## Protein content of the adult wild-type zebrafish brain (1 to 199 of 799)

Whole brains were taken from adult wild-type zebrafish and their proteins were measured by label-free mass spectrometry. These fish served as controls in a study of a zebrafish model of autosomal recessive spastic ataxia of Charlevoix-Saguenay (ARSACS), a neurodegenerative disease caused by loss of the large chaperone-like protein sacsin.

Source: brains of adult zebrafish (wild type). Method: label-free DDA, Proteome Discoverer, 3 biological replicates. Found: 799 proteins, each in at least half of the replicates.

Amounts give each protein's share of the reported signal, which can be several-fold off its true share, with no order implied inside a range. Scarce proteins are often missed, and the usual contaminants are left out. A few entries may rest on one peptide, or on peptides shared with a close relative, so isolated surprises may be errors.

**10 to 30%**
Gene,Accession,Protein
zgc:112234,Q5BJA5,Histone H2B 1/2

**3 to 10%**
Gene,Protein id,Protein name
actbb,Q7ZVF9,"Actin, cytoplasmic 2"
basp1,Q1RM09,Brain acid soluble protein 1 homolog
epd,P17561,Ependymin
marcksl1b,Q6NWH2,MARCKS-related protein 1-B
zgc:113984,Q4QRF4,Histone H3.2

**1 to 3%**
Gene name,Accession,Protein
aldocb,Q8JH70,Fructose-bisphosphate aldolase C-B
apoa1a,O42363,Apolipoprotein A-Ia
calm1a,Q6PI52,Calmodulin
cyc,Q6IQM2,Cytochrome c
gapdh-2,Q5MJ86,Glyceraldehyde-3-phosphate dehydrogenase 2
gfap,Q58EE9,Glial fibrillary acidic protein
h2ax,Q7ZUY3,Histone H2AX
h2az2a,Q71PD7,Histone H2A.V
hbaa1,Q90487,Hemoglobin subunit alpha
hspa8,Q90473,Heat shock cognate 71 kDa protein
ldhba,Q9PVK4,L-lactate dehydrogenase B-A chain
pvalb7,Q804W2,Parvalbumin-7
snap25a,Q5TZ66,Synaptosomal-associated protein 25-A
ywhabb,Q7T356,14-3-3 protein beta/alpha-B

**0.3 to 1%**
Symbol,Accession,Protein
acat1,Q6AZA0,"Acetyl-CoA acetyltransferase, mitochondrial"
aldoca,Q4KMC8,Fructose-bisphosphate aldolase C-A
asphd2,A0JMH0,Aspartate beta-hydroxylase domain-containing protein 2
atp5if1b,Q1LYB6,"ATPase inhibitor B, mitochondrial"
atp6v0d1,Q6PGV1,V-type proton ATPase subunit d 1
ba2,Q90485,Hemoglobin subunit beta-2
camk2d2,Q6DGS3,Calcium/calmodulin-dependent protein kinase type II delta 2 chain
cs,Q7ZVY5,"Citrate synthase, mitochondrial"
Ctnna2,B7ZC77,Catenin alpha-2
dpysl3,Q52PJ5,Dihydropyrimidinase-related protein 3
eef1a,Q92005,Elongation factor 1-alpha
gja1,O57474,Gap junction alpha-1 protein
gnb1,Q6PH57,Guanine nucleotide-binding protein G(I)/G(S)/G(T) subunit beta-1
hsp90ab1,O57521,Heat shock protein HSP 90-beta
kidins220b,Q7T163,Kinase D-interacting substrate of 220 kDa B
letm1,Q1LY46,Mitochondrial proton/calcium exchanger protein
marcksl1a,Q6PD99,MARCKS-related protein 1-A
mt-co2,Q9MIY7,Cytochrome c oxidase subunit 2
ncalda,A9JTH1,Neurocalcin-delta A
ndufa4,Q6PBH5,Cytochrome c oxidase subunit NDUFA4
opa1,Q5U3A7,"Dynamin-like GTPase OPA1, mitochondrial"
plxna3,B0S5N4,Plexin A3
pvalb2,Q9I8V0,Parvalbumin-2
rab13,Q7T3A4,Ras-related protein Rab-13
scg2b,A0JMK6,Secretogranin-2b
sdha,Q7ZVF3,"Succinate dehydrogenase [ubiquinone] flavoprotein subunit, mitochondrial"
sdhb,A5PL98,"Succinate dehydrogenase [ubiquinone] iron-sulfur subunit, mitochondrial"
tmem41ab,Q6NV38,Transmembrane protein 41A-B
tpi1b,Q90XG0,Triosephosphate isomerase B
tpma,P13104,Tropomyosin alpha-1 chain
vat1,Q8JFV8,Synaptic vesicle membrane protein VAT-1 homolog
ywhaba,Q5PRD0,14-3-3 protein beta/alpha-A

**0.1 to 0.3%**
Gene name,Accession,Protein
aldh4a1,Q7SY23,"Delta-1-pyrroline-5-carboxylate dehydrogenase, mitochondrial"
anp32a,Q7ZUP0,Acidic leucine-rich nuclear phosphoprotein 32 family member A
ap2m1b,Q7ZW98,AP-2 complex subunit mu-B
apoeb,O42364,Apolipoprotein Eb
atat1,Q6PH17,Alpha-tubulin N-acetyltransferase 1
atp6v1c1a,Q7T385,V-type proton ATPase subunit C 1-A
banf1,Q6P026,Barrier-to-autointegration factor
brk1,Q6IQ86,Probable protein BRICK1
cahz,Q92051,Carbonic anhydrase
camk2d1,Q6DEH3,Calcium/calmodulin-dependent protein kinase type II delta 1 chain
cat,Q9PT92,Catalase
cdh2,Q90275,Cadherin-2
chchd6a,Q63ZW2,MICOS complex subunit mic25a
cntn1a,Q8AXZ4,Contactin-1a
cpt2,Q5U3U3,"Carnitine O-palmitoyltransferase 2, mitochondrial"
ctnnb1,F1QGH7,Catenin beta-1
dctn2,Q7T3H1,Dynactin subunit 2
dlg1l,Q5PYH5,Discs large homolog 1-like protein
eef2b,Q6P3J5,Elongation factor 2b
eif5a,Q6NX89,Eukaryotic translation initiation factor 5A-1
fh,Q7SX99,"Fumarate hydratase, mitochondrial"
flot2a,Q98TZ8,Flotillin-2a
got2a,Q7SYK7,"Aspartate aminotransferase, mitochondrial"
h3f3a,Q6PI20,Histone H3.3
hpx,Q6PHG2,Hemopexin
ilf3,Q6NXA4,Interleukin enhancer-binding factor 3 homolog
krt18,Q7ZTS4,"Keratin, type I cytoskeletal 18"
ldha,Q9PVK5,L-lactate dehydrogenase A chain
lmbrd1,Q5PR61,Lysosomal cobalamin transport escort protein LMBD1
lpcat2,Q502J0,Lysophosphatidylcholine acyltransferase 2
mao,Q6NSN2,Amine oxidase [flavin-containing]
micos13,Q1LUK1,MICOS complex subunit MIC13
myl1,Q6P0G6,"Myosin, light chain 1, alkali; skeletal, fast"
nadl1.1,Q90478,Neural cell adhesion molecule L1.1
nipsnap2,Q9PU58,Protein NipSnap homolog 2
p33monox,A4QNZ7,Putative monooxygenase p33MONOX
pacsin1b,Q4V920,Protein kinase C and casein kinase substrate in neurons protein 1
pfdn1,Q5D016,Prefoldin subunit 1
ppp1r7,Q32PL1,Protein phosphatase 1 regulatory subunit 7
prkcbb,Q7SY24,Protein kinase C beta type
rap1b,Q6TEN1,Ras-related protein Rap-1b
reep5,Q6PBX9,Receptor expression-enhancing protein 5
rhoaa,Q6NUX8,Rho-related GTP-binding protein RhoA-A
rpl10a,Q6PC69,Large ribosomal subunit protein uL1
rps25,Q6PBI5,Small ribosomal subunit protein eS25
rps3a,Q6PBY1,Small ribosomal subunit protein eS1
sept8b,A4FUM1,Septin-8-B
septin3,A2BGU8,Neuronal-specific septin-3
slc17a6a,Q5W8I7,Vesicular glutamate transporter 2.2
snap25b,Q6PC54,Synaptosomal-associated protein 25-B
sod1,O73872,Superoxide dismutase [Cu-Zn]
tmsb,Q9W7M8,Thymosin beta
tpt1,Q9DGK4,Translationally-controlled tumor protein homolog
ube2v2,Q6PEH5,Ubiquitin-conjugating enzyme E2 variant 2
vcp,Q7ZU99,Transitional endoplasmic reticulum ATPase
ywhag1,Q6PC29,14-3-3 protein gamma-1

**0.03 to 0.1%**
Symbol,Accession,Protein name
abhd11,Q6DRD9,sn-1-specific diacylglycerol lipase ABHD11
actr2a,Q7SXW6,Actin-related protein 2-A
alcama,Q90460,CD166 antigen homolog A
aldh9a1a,Q7ZVB2,4-trimethylaminobutyraldehyde dehydrogenase A
anp32e,Q6NUW5,Acidic leucine-rich nuclear phosphoprotein 32 family member E
apex1,A0MTA1,DNA repair nuclease APEX1
atp5if1a,A3KNL5,"ATPase inhibitor A, mitochondrial"
atp6v1c1b,Q5XIY6,V-type proton ATPase subunit C 1-B
ba1,Q90486,Hemoglobin subunit beta-1
calua,Q6IQP3,Calumenin-A
calub,Q7SXV9,Calumenin-B
camkv,Q7SY49,CaM kinase-like vesicle-associated protein
chmp4b,Q7ZVC4,Charged multivesicular body protein 4b
chmp6,Q503V0,Charged multivesicular body protein 6
clasp2,Q6NYW6,CLIP-associating protein 2
cmpk,Q7ZWE9,UMP-CMP kinase
coro1ca,B0R0D7,Coronin-1C-A
csnk2b,Q91398,Casein kinase II subunit beta
cybc1,Q6DGA7,Cytochrome b-245 chaperone 1 homolog
ddost,Q6NYS8,Dolichyl-diphosphooligosaccharide--protein glycosyltransferase 48 kDa subunit
dlg4,Q6R005,Disks large homolog 4
dnm1l,Q7SXN5,Dynamin-1-like protein
eef1g,Q6PE25,Elongation factor 1-gamma
eif4a3,Q7ZVA6,Eukaryotic initiation factor 4A-III
elavl4,A0A0R4IEW8,ELAV-like protein 4
emc10,A7E2M3,ER membrane protein complex subunit 10
erh,Q98874,Enhancer of rudimentary homolog
fam136a,Q6PBU0,Protein FAM136A
gapdh,Q5XJ10,Glyceraldehyde-3-phosphate dehydrogenase
gatd3,F1QCN0,"Glutamine amidotransferase-like class 1 domain-containing protein 3, mitochondrial"
get3,Q6IQE5,ATPase GET3
glrx3,Q5XJ54,Glutaredoxin 3
glrx5,Q6PBM1,"Glutaredoxin-related protein 5, mitochondrial"
grid2,Q68Y21,"Glutamate receptor ionotropic, delta-2"
hsdl2,Q6P5L8,Hydroxysteroid dehydrogenase-like protein 2
hsp90a.1,Q90474,Heat shock protein HSP 90-alpha 1
ilf2,Q6NZ06,Interleukin enhancer-binding factor 2 homolog
khdrbs2,Q08BJ2,"KH domain-containing, RNA-binding, signal transduction-associated protein 2"
lcp1,Q6P698,Plastin-2
ldhbb,Q6DGK2,L-lactate dehydrogenase B-B chain
maea,Q7SXR3,E3 ubiquitin-protein transferase MAEA
map2k6,Q9DGE0,Dual specificity mitogen-activated protein kinase kinase 6
mb,Q6VN46,Myoglobin
mt-cyb,Q9MIX8,Cytochrome b
mtpn,Q7T2B9,Myotrophin
nadl1.2,Q90479,Neural cell adhesion molecule L1.2
nckap1,B0S6R1,Nck-associated protein 1
ndel1a,Q7SXI6,Nuclear distribution protein nudE-like 1-A
ndrg2,Q5PR98,Protein NDRG2
nras,P79737,GTPase NRas
nrxn1a,A1XQX0,Neurexin-1a
ola1,Q7ZU42,Obg-like ATPase 1
park7,Q5XJ36,Parkinson disease protein 7 homolog
pcmt,Q92047,Protein-L-isoaspartate(D-aspartate) O-methyltransferase
pdzd11,Q6NXB2,PDZ domain-containing protein 11
ppp1r12a,Q6DRG7,Protein phosphatase 1 regulatory subunit 12A
psmd11a,F6P3G4,26S proteasome non-ATPase regulatory subunit 11A
ptges2,Q7ZUC7,Prostaglandin E synthase 2
ptmab,A5PLC8,Prothymosin alpha-B
rab4a,Q6PHI9,Ras-related protein Rab-4A
ran,P79735,GTP-binding nuclear protein Ran
reep2,Q4KMI4,Receptor expression-enhancing protein 2
retsat,Q5BLE8,"All-trans-retinol 13,14-reductase"
rhot1a,Q6NVC5,Mitochondrial Rho GTPase 1-A
rpl23,Q6PC14,Large ribosomal subunit protein uL14
rplp0,Q9PV90,Large ribosomal subunit protein uL10
rps21,Q7ZUG5,Small ribosomal subunit protein eS21
rps28,Q6PBK3,Small ribosomal subunit protein eS28
rps4x,Q642H9,Small ribosomal subunit protein eS4
rpsa,Q803F6,Small ribosomal subunit protein uS2
sacm1la,A4VCH0,Phosphatidylinositol-3-phosphatase SAC1-A
samm50b,Q5U3I0,Sorting and assembly machinery component 50 homolog B
sars1,Q6DRC0,"Serine--tRNA ligase, cytoplasmic"
Scg2a,C0HM54,Secretogranin-2a
scg3,A3KQQ9,Secretogranin-3
scgn,Q5XJX1,Secretagogin
si:dkey-29f10.1,Q6TH01,Protein C10
srsf1a,Q7SXP4,Serine/arginine-rich splicing factor 1A
sumo3,Q6DI05,Small ubiquitin-related modifier 3
timm10,Q6DI06,Mitochondrial import inner membrane translocase subunit Tim10
timm13,Q6DGJ3,Mitochondrial import inner membrane translocase subunit Tim13
timm8a,Q6DEM5,Mitochondrial import inner membrane translocase subunit Tim8 A
tmem256,Q568J8,Transmembrane protein 256
ttyh3b,Q32LT7,Protein tweety homolog 3
yjefn3,Q1LVI2,YjeF N-terminal domain-containing 3
zgc:110130,Q503U3,Mitochondrial fission factor homolog A

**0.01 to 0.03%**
Id,Accession,Description
mtfr1l,Q7T3E8,Mitochondrial fission regulator 1-like
P0C8S0,P0C8S0,Small membrane A-kinase anchor protein
plxna4,Q6BEA0,Plexin-A4
rhot2,Q32LU1,Mitochondrial Rho GTPase 2
slc25a24,Q66L49,Mitochondrial adenyl nucleotide antiporter SLC25A24

Histones, cytoplasmic actin and the neuronal growth-cone and synaptic proteins BASP1, SNAP-25 and MARCKS-related protein rank highest, alongside ependymin, a major glycoprotein of fish brain and cerebrospinal fluid. Haemoglobin subunits and apolipoprotein A-I come from blood held in the tissue. Parvalbumins and tropomyosin may partly reflect neuronal expression but could also include muscle carried over in dissection.